## Homo sapiens ABL2 Tyrosine-protein kinase ABL2 [P42684]

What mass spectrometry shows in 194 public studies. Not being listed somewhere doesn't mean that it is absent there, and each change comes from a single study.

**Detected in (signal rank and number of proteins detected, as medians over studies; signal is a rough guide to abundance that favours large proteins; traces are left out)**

- decidua	rank 930 of 1900 (1 study)
- NCI-H929 cells	rank 2200 of 8500 (1 study)
- D283 Med cells	rank 2400 of 9600 (1 study)
- iPSC-derived retinal pigment epithelium	rank 2200 of 7600 (1 study)
- JJN-3 cells	rank 2500 of 8400 (1 study)
- prefrontal cortex	rank 2600 of 8500 (1 study)
- iPSC-derived dopaminergic neurons	rank 2700 of 8800 (1 study)
- K029A cells	rank 2400 of 6600 (1 study)
- CA1 region of hippocampus	rank 2200 of 5300 (1 study)
- exocrine pancreas	rank 2600 of 6700 (1 study)
- pancreatic islets	rank 2700 of 6900 (1 study)
- hippocampus	rank 2100 of 4200 (3 studies, 2000 to 2700)
- Flp-In T-REx 293 cells	rank 3200 of 8300 (1 study)
- induced neurons	rank 3200 of 7600 (3 studies, 2600 to 4400)
- NB1 cells	rank 3400 of 8300 (2 studies, 3100 to 3700)
- RC-K8 cells	rank 3300 of 7800 (1 study)
- LM2 cells	rank 3300 of 7400 (1 study)
- occipital cortex	rank 2400 of 3800 (1 study)
- KBM-7 cells	rank 3300 of 7500 (1 study)
- MD55A3 cells	rank 3400 of 7700 (1 study)
- entorhinal cortex	rank 2700 of 4800 (1 study)
- hippocampal graft (Homo sapiens with Mus musculus)	rank 3600 of 7600 (1 study)
- MDA-MB-231-LM2 cells	rank 3200 of 5600 (1 study)
- perirhinal cortex	rank 3100 of 4900 (1 study)
- DKFZ-BT40 cells	rank 3400 of 5600 (1 study)
- HEK293A cells	rank 3000 of 4400 (1 study)
- OVCAR-8 cells	rank 3700 of 6600 (1 study)
- renal proximal tubular epithelial cells (Homo sapiens with BK polyomavirus)	rank 3900 of 7500 (1 study)
- cortical organoids	rank 3500 of 6100 (1 study)
- renal proximal tubular epithelial cells	rank 4000 of 7500 (1 study)
- SK-N-BE(2) cells	rank 3800 of 6800 (2 studies, 3700 to 3900)
- MIA PaCa-2 cells	rank 3400 of 5200 (1 study)
- MCF10A cells	rank 4000 of 7200 (3 studies, 3500 to 5100)
- SKOV3-IP1 cells	rank 3800 of 6300 (1 study)
- MDA-MB-231 cells	rank 4200 of 7700 (7 studies, 3500 to 6200)
- SW620 cells	rank 4000 of 6800 (1 study)
- MelJuSo cells	rank 4000 of 6700 (1 study)
- PSN1 cells	rank 4600 of 8900 (1 study)
- 1321N1 cells	rank 5100 of 11000 (1 study)
- KM12C cells	rank 4000 of 6800 (1 study)
- HEK293 cells	rank 4200 of 7200 (19 studies, middle half 3700 to 4600)
- DKFZ-BT66 cells	rank 3700 of 5700 (1 study)
- HaCaT cells (Homo sapiens with Human alphaherpesvirus 1)	rank 4000 of 6600 (1 study)
- cerebral organoids	rank 4300 of 7700 (2 studies, 4000 to 4600)
- SUM159PT cells	rank 3700 of 5600 (1 study)
- cancer cell lines	rank 4200 of 7300 (1 study)
- trophectoderm-like cells	rank 4600 of 8600 (1 study)
- HEK293T cells	rank 4500 of 7800 (11 studies, middle half 3700 to 4900)
- urothelial cells	rank 4400 of 7500 (1 study)
- SH-SY5Y cells	rank 4700 of 8600 (8 studies, middle half 4300 to 5000)
- urothelial cells (Homo sapiens with BK polyomavirus)	rank 4400 of 7500 (1 study)
- germinal vesicle oocytes	rank 4000 of 6000 (1 study)
- A2780 cells	rank 4500 of 7600 (2 studies, 4200 to 4700)
- OCI-Ly1 cells	rank 4600 of 7900 (1 study)
- T47D cells	rank 3800 of 5600 (1 study)
- blastocyst	rank 4000 of 5800 (1 study)
- A-498 cells	rank 4500 of 7400 (1 study)
- iPSC-derived neurons	rank 4300 of 6600 (1 study)
- white matter	rank 4400 of 6900 (1 study)
- umbilical vein endothelial cells	rank 4300 of 6500 (1 study)
- IMR-90 cells	rank 4800 of 8100 (1 study)
- SK-MEL-28 cells	rank 5500 of 11000 (1 study)
- iPSC-derived neural cells	rank 4800 of 8300 (1 study)
- MEL202 R625G-DEG cells	rank 4700 of 7900 (1 study)
- MM.1S cells	rank 4500 of 7000 (3 studies, 3800 to 4700)
- Jurkat cells	rank 4800 of 8100 (4 studies, 4100 to 5600)
- T-ALL cells	rank 4700 of 7500 (1 study)
- T-REx-293 cells	rank 5100 of 8900 (1 study)
- KM12SM cells	rank 4400 of 6700 (1 study)
- ARPE-19 cells	rank 4900 of 8300 (1 study)
- U2OS cells	rank 4900 of 8100 (4 studies, 4200 to 5800)
- iPSC-derived microglia	rank 4400 of 6500 (1 study)
- K562 cells	rank 4800 of 7700 (9 studies, middle half 3800 to 5100)
- GSC456 glioblastoma stem cells	rank 4600 of 7000 (1 study)
- SW480 cells	rank 4500 of 6900 (1 study)
- THP-1 macrophages	rank 4600 of 7100 (1 study)
- RKO cells	rank 4400 of 6300 (2 studies, 3600 to 5200)
- A375 cells	rank 4900 of 8000 (5 studies, 3900 to 5300)
- TT cells	rank 5000 of 8100 (1 study)
- mesangial cells	rank 4600 of 6800 (1 study)
- induced pluripotent stem cells	rank 5300 of 8800 (2 studies, 4200 to 6300)
- kidney tubular epithelial cells	rank 5400 of 9200 (1 study)
- SEM cells	rank 5200 of 8100 (1 study)
- giant cell tumor of bone cells	rank 4800 of 7000 (1 study)
- Huh7 cells	rank 5900 of 10000 (2 studies, 5700 to 6000)
- CD34+ hematopoietic stem/progenitor cells	rank 4800 of 7000 (1 study)
- medulloblastoma	rank 5200 of 8200 (1 study)
- HCT116 cells	rank 5800 of 9900 (2 studies, 5700 to 5900)
- HFFF-TERT fibroblasts (Homo sapiens with Human betaherpesvirus 5)	rank 5100 of 7800 (1 study)
- LS180 cells	rank 6100 of 11000 (1 study)
- medulloblastoma tumor	rank 5300 of 8300 (1 study)
- HFFF-TERT fibroblasts (Homo sapiens with human cytomegalovirus)	rank 5000 of 7300 (1 study)
- A549 cells	rank 5500 of 8700 (4 studies, 4600 to 6400)
- MCF-7 cells	rank 5300 of 8200 (2 studies, 5100 to 5500)
- PANC-1 cells	rank 5200 of 7800 (3 studies, 2700 to 5400)
- HaCaT cells	rank 5400 of 8400 (3 studies, 4200 to 6300)
- fibroblasts (Homo sapiens with Murine respirovirus)	rank 5100 of 7300 (1 study)
- COR-L24 cells	rank 5500 of 8500 (1 study)
- HMC3 cells	rank 5400 of 8200 (1 study)
- iPSC-derived cardiomyocytes	rank 6300 of 11000 (1 study)
- HepG2 cells	rank 5700 of 9000 (2 studies, 5400 to 6000)
- iPSC-derived neuronal cells	rank 5200 of 7600 (1 study)
- SNU-C5 cells (Homo sapiens with Escherichia coli)	rank 5700 of 9100 (1 study)
- KCNR cells	rank 5600 of 8700 (1 study)
- SNU-C5 cells	rank 5400 of 8000 (1 study)
- MDA-MB-468 cells	rank 6300 of 11000 (1 study)
- NALM-6 cells	rank 5600 of 8100 (1 study)
- OPM-2 cells	rank 5600 of 8100 (1 study)
- A549 cells (Homo sapiens with Influenza A virus)	rank 5900 of 8800 (2 studies, 5600 to 6200)
- MAST109 cells	rank 6000 of 8700 (1 study)
- NCI-H660 cells	rank 6400 of 9500 (1 study)
- PC-3 cells	rank 6300 of 9000 (1 study)
- Merkel cell carcinoma xenograft tumor (Homo sapiens with Mus musculus)	rank 7100 of 11000 (1 study)

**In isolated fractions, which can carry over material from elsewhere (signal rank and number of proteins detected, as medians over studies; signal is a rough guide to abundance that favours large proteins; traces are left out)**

- angular gyrus, sarkosyl-insoluble fraction	rank 1400 of 7500 (1 study)

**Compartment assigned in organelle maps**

- nucleus (UniProt gives cytoplasm and cytoskeleton)	U2OS cells, Flp-In 293 cells
- plasma membrane (UniProt gives cytoplasm and cytoskeleton)	iNeurons

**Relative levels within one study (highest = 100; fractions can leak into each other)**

- BT-549 cells 100, HCC1187 cells 83, HCC1569 cells 78, HCC1954 cells 76, down to MCF7 cells 54
- SK-N-AS cells 100, HEK293T cells 70, Jurkat cells 35, CAL-33 cells 27
- HEK293T cells 100, U2OS cells 87, RPE1 cells 62, HCT116 cells 55
- fractions of neural stem cells: nucleus 100, whole 48, cytosol 22
- K562 cells 100, MOLM-16 cells 43, NOMO-1 cells 39
- fractions of MDA-MB-231 cells: large extracellular vesicles 100, small extracellular vesicles 16, motile vesicles 15, blebbisomes 9

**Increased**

- BRAF-inhibitor-resistant human A375R melanoma cells selected with PLX4032 | CR-1-31-B (10 nM, 36 h) vs DMSO | 1.5-fold (n=4)
- human acute myeloid leukaemia cells | TGS1 knockdown vs control shRNA | 1.7-fold (n=3)
- 10-week cortical organoids differentiated from human induced pluripotent stem cells vs human induced pluripotent stem cells (UCLiOO017-A-1 line) | cortical organoids (IDMA medium) vs undifferentiated iPSCs | 2.4-fold (n=3)
- 10-week cortical organoids differentiated from human induced pluripotent stem cells vs human induced pluripotent stem cells (UCLiOO017-A-1 line) | cortical organoids (BrainPhys medium) vs undifferentiated iPSCs | 2.2-fold (n=3)
- human HFFF-TERT fibroblasts | MG132 (from 2 h after infection) vs no MG132, in vaccinia virus infection at 12 h | 1.3-fold (n=3)
- human HT-1080 cells | NCGC-6782 (1 µM, 24 h) vs DMSO | 1.6-fold (n=4)
- NP-40-soluble fraction of human IMR90 lung fibroblasts | replicative senescent vs proliferative | 1.6-fold (n=4)
- human hiPSC-derived Ngn2-induced neurons vs human hiPSCs | Ngn2-induced neurons (18 days) vs hiPSCs | 4.1-fold (n=2)
- H9 human embryonic stem cells differentiating into induced neurons by NGN2 induction | day 2 vs day 0 of neuronal differentiation | 1.6-fold (n=2)
- H9 human embryonic stem cells differentiating into induced neurons by NGN2 induction | day 4 vs day 0 of neuronal differentiation | 1.6-fold (n=2)
- H9 human embryonic stem cells differentiating into induced neurons by NGN2 induction | day 6 vs day 0 of neuronal differentiation | 1.6-fold (n=2)
- H9 human embryonic stem cells differentiating into induced neurons by NGN2 induction | day 10 vs day 0 of neuronal differentiation | 1.6-fold (n=2)
- H9 human embryonic stem cells differentiating into induced neurons by NGN2 induction | day 12 vs day 0 of neuronal differentiation | 1.9-fold (n=2)
- human iPSC-derived NGN2-induced glial-free excitatory neurons (igNeurons) differentiated from iPSCs | 9 days of differentiation vs undifferentiated iPSCs | 3.4-fold (n=3)
- human iPSC-derived NGN2-induced glial-free excitatory neurons (igNeurons) differentiated from iPSCs | day 15 vs day 9 of differentiation | 1.7-fold (n=3)
- human iPSC-derived NGN2-induced glial-free excitatory neurons (igNeurons) differentiated from iPSCs | day 40 neurons vs undifferentiated iPSCs | 8.3-fold (n=3)
- human iPSC-derived cells carrying doxycycline-inducible NGN2, cultured feeder-free | day 7 of neuronal induction vs undifferentiated iPSCs | 2.4-fold (n=3)
- human iPSC-derived cells carrying doxycycline-inducible NGN2, cultured feeder-free | day 14 of neuronal induction vs undifferentiated iPSCs | 2.4-fold (n=3)
- human KOLF2.1J iPSCs differentiated into neurons in culture | day 3 of neuronal differentiation vs undifferentiated iPSCs | 1.6-fold (n=5)
- human KOLF2.1J iPSCs differentiated into neurons in culture | day 7 of neuronal differentiation vs undifferentiated iPSCs | 2.4-fold (n=5)
- human KOLF2.1J iPSCs differentiated into neurons in culture | day 10 of neuronal differentiation vs undifferentiated iPSCs | 3.5-fold (n=5)
- human KOLF2.1J iPSCs differentiated into neurons in culture | day 14 of neuronal differentiation vs undifferentiated iPSCs | 4-fold (n=5); this study has 2 more such comparisons
- human LUHMES cells differentiated towards neurons in culture | day 15 of differentiation vs day 0, wild type | 2-fold (n=3)
- human MCF7 breast cancer cells | STARD7 shRNA knockdown vs control shRNA | 1.7-fold (n=3)
- human induced pluripotent stem cell-derived retinal pigment epithelium monolayers | 12 h after enzymatic dissociation vs undissociated monolayer | 1.6-fold (n=3)
- human induced pluripotent stem cell-derived retinal pigment epithelium monolayers | 48 h after enzymatic dissociation vs undissociated monolayer | 1.6-fold (n=3)
- human SH-SY5Y neuroblastoma cells | differentiated vs undifferentiated, wild type | 1.8-fold (n=3)
- human SKOV3-IP1 ovarian cancer cells | 500 nM decitabine vs untreated | 1.9-fold (n=3)

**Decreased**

- human A375 melanoma cells | gemcitabine (20 nM, 24 h) vs untreated | 1.6-fold (n=3)
- primary B cells isolated from human peripheral blood and cultured | EBV infection (14 days) vs uninfected | 1.4-fold (n=3)
- proliferative early-passage human IMR90 lung fibroblasts | DMAG-17 (3 days) vs untreated | 7.3-fold (n=3)
- human Ff-I01 iPSCs differentiated into hepatocyte-like cells in 2D culture | day 7 of differentiation vs day 0 iPSCs | 2.1-fold (n=3)
- human Ff-I01 iPSCs differentiated into hepatocyte-like cells in 2D culture | day 9 of differentiation vs day 0 iPSCs | 1.9-fold (n=3)
- human Ff-I01 iPSCs differentiated into hepatocyte-like cells in 2D culture | day 11 of differentiation vs day 0 iPSCs | 2.1-fold (n=3)
- human Ff-I01 iPSCs differentiated into hepatocyte-like cells in 2D culture | day 13 of differentiation vs day 0 iPSCs | 2.3-fold (n=3); this study has 2 more such comparisons
- human MM1.S multiple myeloma cells | dexamethasone plus spironolactone 10 µM vs solvent control | 1.7-fold (n=4)
- human RD-ES Ewing sarcoma cells with doxycycline-inducible EWSR1-FLI1 shRNA | doxycycline-induced EWSR1-FLI1 knockdown vs untreated | 1.7-fold (n=3)
- human ReNcell neural stem cells differentiated into neurons | day 18 vs day 0 of neuronal induction, 3D culture | 1.6-fold (n=2)
- membrane protein fraction (Triton X-114 detergent phase) of human SHEP21N neuroblastoma cells | 50 nM IMP1088 for 18 h vs DMSO | 3.9-fold (n=3)
- chromatin fraction of human U2OS cells | H2O2 (60 min) vs untreated | 2-fold (n=4)

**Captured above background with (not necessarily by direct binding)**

- streptavidin pull-downs from human 16HBE bronchial epithelial cells | CAR-BirA BioID vs control construct | quantified only in CAR-BirA (n=4)
- PhastID proximity-labeling streptavidin pull-downs from human A549 cells | wild-type KRAS PhastID pull-down vs no-bait control | 11-fold (n=3)
- PhastID proximity-labeling streptavidin pull-downs from human A549 cells | KRAS G12C PhastID pull-down vs no-bait control | 12-fold (n=3)
- PhastID proximity-labeling streptavidin pull-downs from human A549 cells | KRAS G12D PhastID pull-down vs no-bait control | 6.7-fold (n=3)
- PhastID proximity-labeling streptavidin pull-downs from human A549 cells | KRAS G12V PhastID pull-down vs no-bait control | 4-fold (n=3)
- streptavidin pull-downs from human Flp-In T-REx HEK293 cells expressing BirA* fusion proteins, treated with tetracycline and biotin | EPHB6-BirA*-FLAG pull-down vs YFP-BirA*-FLAG control | 11-fold (n=3)
- NeutrAvidin pull-downs of biotinylated proteins from human HEK293T cells expressing mitochondria-targeted BioID2 fusions | inactive ARL5A (T30N) bait vs BioID2 alone | 2.7-fold (n=3)
- XO44 kinase-probe pull-downs from human HEK293T cells | XO44 probe vs no probe | 2.4-fold (n=2)
- streptavidin pull-downs from human HEK293 T-REx cells expressing BirA*-FLAG fusions, induced with tetracycline and treated with biotin | EPHA2-BirA*-FLAG BioID vs YFP-BirA*-FLAG control | 7.7-fold (n=3)
- probe-labelled proteins enriched by NeutrAvidin pull-down from human Jurkat cells | probe XO44 (2 µM, 1 h) vs DMSO | 12-fold (n=3)
- streptavidin pull-downs with biotinylated monobodies from human K562 cell lysate | AS25 monobody pull-down vs HA4 Y87A control monobody pull-down | 2.8-fold (n=3)
- XO44 probe pull-downs from human MV4-11 cells | 1 µM XO44 probe vs no probe (DMSO only) | quantified only in Probe only (n=2)

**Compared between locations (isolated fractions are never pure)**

- human neural stem cells | nucleus vs whole cell input | 2-fold higher (n=4)
- human neural stem cells | nucleus vs cytosol | 4.3-fold higher (n=4)

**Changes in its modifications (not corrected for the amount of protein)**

- S1054 phosphorylation (P42684): human BL-2 Burkitt lymphoma cells | 30 min anti-IgM stimulation vs unstimulated, both with DMSO solvent | 1.7-fold lower (n=2)
- S1054 phosphorylation (P42684): human DLD-1 cells | 10% serum (10 min) vs untreated | 49-fold lower (n=4)
- S1054 phosphorylation (P42684): human SU-DHL-4 cells | additional 10% serum (10 min) vs untreated | 82-fold lower (n=4)
- S602 phosphorylation (P42684): human DLD-1 cells | 10% serum (10 min) vs untreated | 1.7-fold lower (n=4)
- S620 phosphorylation (P42684): human DLD-1 cells | 10% serum (10 min) vs untreated | 1.6-fold lower (n=4)
- S620 phosphorylation (P42684): human NCI-H358 lung cancer cells | MRTX1257 (24 h) vs DMSO | 1.3-fold lower (n=4)
- S620 phosphorylation (P42684): human HaCaT cells | 10% serum (10 min) vs untreated | 2.3-fold lower (n=4)
- S620 phosphorylation (P42684): human HCT116 cells | Salmonella infection (30 min) vs uninfected | 2-fold lower (n=3)
- S620 phosphorylation (P42684): human HCT116 cells | Salmonella infection for 2 h vs 30 min | 1.8-fold higher (n=3)
- S620 phosphorylation (P42684): human HEK293 cells | 14H SGK inhibitor vs DMSO, both with IGF1 | 2.4-fold lower (n=3)
- S620 phosphorylation (P42684): human ML-1 cells | 10% serum (10 min) vs untreated | 1.5-fold lower (n=4)
- S620 phosphorylation (P42684): human retinal pigment epithelial cells | USP7 inhibitor (2 h) vs untreated | 1.7-fold lower (n=3)
- S620 phosphorylation (P42684): human retinal pigment epithelial cells | USP7 inhibitor (4 h) vs untreated | 1.5-fold lower (n=2)
- S620 phosphorylation (P42684): human retinal pigment epithelial cells | okadaic acid vs untreated | 1.6-fold higher (n=3)
- S620 phosphorylation (P42684): human RPE-1 retinal pigment epithelial cells | DYRK1A(WT)-SFB overexpression vs parental | 1.4-fold lower (n=4)
- S631 phosphorylation (P42684): human MM.1S multiple myeloma cells | 18 nM carfilzomib (24 h) vs DMSO | 4-fold lower (n=3)
- S631 phosphorylation (P42684): human OVCAR5 ovarian cancer cells | cisplatin for 24 h vs untreated, V5-CT45 cells | 1.9-fold lower (n=4)
- S631 phosphorylation (P42684): human PANC-1 pancreatic carcinoma cells | vvDD-IL2 vaccinia virus infection vs mock | 1.5-fold lower (n=4)
- S655 phosphorylation (P42684): human A549-ACE2 cells | SARS-CoV-2 infection (24 h) vs mock | 1.7-fold higher (n=3)
- S655 phosphorylation (P42684): human BT-474 cells | 10% serum (10 min) vs untreated | 4.4-fold lower (n=4)
- S655 phosphorylation (P42684): human RPE-1 retinal pigment epithelial cells | DYRK1A(WT)-SFB overexpression vs parental | 1.5-fold lower (n=4)
- S655 phosphorylation (P42684): human RPE-1 retinal pigment epithelial cells | kinase-dead DYRK1A(K188R)-SFB vs wild-type DYRK1A-SFB overexpression | 1.3-fold higher (n=4)
- S655 phosphorylation (P42684): human pluripotent stem cells differentiating into cerebral organoids | 4 days vs 0 min of differentiation | 2.1-fold higher (n=4)
- S655 phosphorylation (P42684): human pluripotent stem cells differentiating into cerebral organoids | 8 days vs 0 min of differentiation | 2.6-fold higher (n=4)
- S671 phosphorylation (P42684): human A549 cells | HBSS starvation (1 h) vs fed DMEM | 1.9-fold higher (n=6)
- S71 phosphorylation (P42684): human HepG2 cells | 10% serum (10 min) vs untreated | 90-fold higher (n=4)
- S72 phosphorylation (P42684): human ML-1 cells | 10% serum (10 min) vs untreated | 23-fold lower (n=4)
- S783 phosphorylation (P42684): human D425 medulloblastoma cells | bFGF (50 ng/ml, 5 min) vs PBS, both with Prostetin pretreatment | 1.3-fold lower (n=3)
- S786 phosphorylation (P42684): human BL-2 Burkitt lymphoma cells | 30 min anti-IgM stimulation vs unstimulated, both with DMSO solvent | 1.5-fold lower (n=2)
- S817 phosphorylation (P42684): human BT-474 cells | 10% serum (10 min) vs untreated | 2.1-fold lower (n=4)
- S817 phosphorylation (P42684): human HepG2 cells | 10% serum (10 min) vs untreated | 1.6-fold lower (n=4)
- S817 phosphorylation (P42684): human RPE1 epithelial cells | DYRK1B-SFB overexpression (doxycycline, 36 h) vs DYRK1B control line | 1.4-fold higher (n=2)
- S817 phosphorylation (P42684): human RPE-1 retinal pigment epithelial cells | DYRK1A(WT)-SFB overexpression vs parental | 1.5-fold lower (n=4)
- S817 phosphorylation (P42684): human RPE-1 retinal pigment epithelial cells | kinase-dead DYRK1A(K188R)-SFB vs wild-type DYRK1A-SFB overexpression | 1.5-fold higher (n=4)
- S820 phosphorylation (P42684): human BL-2 Burkitt lymphoma cells | 30 min anti-IgM stimulation vs unstimulated, both with DMSO solvent | 1.4-fold higher (n=2)
- S820 phosphorylation (P42684): human OVCAR5 ovarian cancer cells | cisplatin for 24 h vs untreated, V5-CT45 cells | 3.9-fold higher (n=4)
- S820 phosphorylation (P42684): human retinal pigment epithelial cells | USP7 inhibitor (2 h) vs untreated | 1.3-fold higher (n=3)
- S820 phosphorylation (P42684): human retinal pigment epithelial cells | USP7 inhibitor (4 h) vs untreated | 1.5-fold higher (n=2)
- S820 phosphorylation (P42684): human retinal pigment epithelial cells | okadaic acid vs untreated | 1.5-fold higher (n=3)
- S820 phosphorylation (P42684): human SU-DHL-4 cells | additional 10% serum (10 min) vs untreated | 63-fold higher (n=4)
- S866 phosphorylation (P42684): human cardiac myocytes (HCM) in culture | 10% serum (10 min) vs untreated | 16-fold higher (n=4)
- S915 phosphorylation (P42684): human BL-2 Burkitt lymphoma cells | 30 min anti-IgM stimulation vs unstimulated, both with DMSO solvent | 1.5-fold lower (n=2)
- S915 phosphorylation (P42684): human DLD-1 cells | 10% serum (10 min) vs untreated | 4.2-fold lower (n=4)
- S936 phosphorylation (P42684): human BL-2 Burkitt lymphoma cells | 30 min anti-IgM stimulation vs unstimulated, both with DMSO solvent | 2.8-fold higher (n=2)
- S936 phosphorylation (P42684): human BT-474 cells | 10% serum (10 min) vs untreated | 1.7-fold higher (n=4)
- S936 phosphorylation (P42684): human cardiac myocytes (HCM) in culture | 10% serum (10 min) vs untreated | 1.5-fold higher (n=4)
- S936 phosphorylation (P42684): human DLD-1 cells | 10% serum (10 min) vs untreated | 3.3-fold higher (n=4)
- S936 phosphorylation (P42684): human NCI-H358 lung cancer cells | MRTX1257 (24 h) vs DMSO | 1.5-fold lower (n=4)
- S936 phosphorylation (P42684): human NCI-H358 lung cancer cells | MRTX1257 (72 h) vs DMSO | 1.4-fold lower (n=4)
- S936 phosphorylation (P42684): human HaCaT cells | 10% serum (10 min) vs untreated | 1.9-fold higher (n=4)
- S936 phosphorylation (P42684): human HepG2 cells | 10% serum (10 min) vs untreated | 1.6-fold higher (n=4)
- S936 phosphorylation (P42684): human Jurkat T cells | activation for 15 min vs unstimulated | 2.3-fold higher (n=3)
- S936 phosphorylation (P42684): human Jurkat T cells | activation for 18 h vs unstimulated | 2.4-fold higher (n=3)
- S936 phosphorylation (P42684): human MIA PaCa-2 pancreatic cancer cells | MRTX1257 (24 h) vs DMSO | 1.4-fold lower (n=4)
- S936 phosphorylation (P42684): human ML-1 cells | 10% serum (10 min) vs untreated | 1.7-fold higher (n=4)
- S936 phosphorylation (P42684): human RPE-1 retinal pigment epithelial cells | kinase-dead DYRK1A(K188R)-SFB vs wild-type DYRK1A-SFB overexpression | 1.4-fold higher (n=4)
- S936 phosphorylation (P42684): human skin-derived mast cells cultured from skin | SCF (8 min) vs untreated | 4.2-fold higher (n=3)
- S936 phosphorylation (P42684): human skin-derived mast cells cultured from skin | SCF (30 min) vs untreated | 6.3-fold higher (n=3)
- S936 phosphorylation (P42684): human skin-derived mast cells cultured from foreskin tissue | SCF (8 min) vs untreated | 4.2-fold higher (n=3)
- S936 phosphorylation (P42684): human skin-derived mast cells cultured from foreskin tissue | SCF (30 min) vs untreated | 6.3-fold higher (n=3)
- S936 phosphorylation (P42684): human pluripotent stem cells differentiating into cerebral organoids | 4 days vs 0 min of differentiation | 1.3-fold lower (n=4)
- S997 phosphorylation (P42684): human BT-474 cells | 10% serum (10 min) vs untreated | 9.8-fold lower (n=4)
- S997 phosphorylation (P42684): human DLD-1 cells | 10% serum (10 min) vs untreated | 6.9-fold lower (n=4)
- S997 phosphorylation (P42684): human ML-1 cells | 10% serum (10 min) vs untreated | 3.5-fold lower (n=4)
- T1050 phosphorylation (P42684): human HaCaT cells | 10% serum (10 min) vs untreated | 33-fold lower (n=4)
- T815 phosphorylation (P42684): human BL-2 Burkitt lymphoma cells | 30 min anti-IgM stimulation vs unstimulated, both with DMSO solvent | 1.4-fold higher (n=2)
- T815 phosphorylation (P42684): human retinal pigment epithelial cells | USP7 inhibitor (2 h) vs untreated | 1.4-fold higher (n=3)
- T815 phosphorylation (P42684): human retinal pigment epithelial cells | USP7 inhibitor (4 h) vs untreated | 1.8-fold higher (n=2)
- T815 phosphorylation (P42684): human retinal pigment epithelial cells | okadaic acid vs untreated | 1.7-fold higher (n=3)
- Y80 phosphorylation (P42684): human cardiac myocytes (HCM) in culture | 10% serum (10 min) vs untreated | 1.8-fold lower (n=4)